**Homeobox-DDT domain protein RLT2 (RLT2) in Arabidopsis thaliana**

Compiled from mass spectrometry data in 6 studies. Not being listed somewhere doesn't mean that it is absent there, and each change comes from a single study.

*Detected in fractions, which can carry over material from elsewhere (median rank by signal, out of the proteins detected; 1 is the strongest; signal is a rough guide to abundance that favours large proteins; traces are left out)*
  leaf nuclei, nuclear extract | no. 340 of 1600 (1 study)

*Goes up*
  lon1-1 mutant vs wild type Col-0, in 8-day-old dark-grown seedlings of Arabidopsis thaliana: quantified only in lon1-1 mutant (n=3)
  nitrogen starvation vs control with nitrogen, in atg5 knockout, in Arabidopsis thaliana plants: 1.9× (n=4)

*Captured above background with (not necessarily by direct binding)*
  TRB1-GFP pull-down vs EDS1-GFP background control, in anti-GFP pull-downs from nuclei-enriched extracts of leaves of transgenic Arabidopsis thaliana plants: 5.6× (n=3)
  TRB3-GFP pull-down vs EDS1-GFP background control, in anti-GFP pull-downs from nuclei-enriched extracts of leaves of transgenic Arabidopsis thaliana plants: 3.2× (n=3)
  PININ-TurboID vs TurboID-YFP control, in streptavidin pull-downs from 10-day-old Arabidopsis thaliana seedlings: 4.9× (n=3)
  CHR4 pull-down vs YFP alone, in GFP-trap pull-downs from nuclei of Arabidopsis thaliana shoot tissue: 67× (n=3)